== Guanylate kinase 1 (GUK1) in Chlorocebus sabaeus [A0A0D9RVA8] ==

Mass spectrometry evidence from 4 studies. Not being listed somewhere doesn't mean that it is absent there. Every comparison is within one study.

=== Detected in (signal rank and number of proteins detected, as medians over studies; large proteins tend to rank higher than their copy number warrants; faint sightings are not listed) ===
• Vero E6 cells	rank 1600 of 5100 (2 studies, 1500 to 1700)
• Vero E6 cells (Chlorocebus sabaeus with Severe acute respiratory syndrome coronavirus 2)	rank 1500 of 4400 (3 studies, 1200 to 2500)
• COS-7 cells	rank 4100 of 7900 (1 study)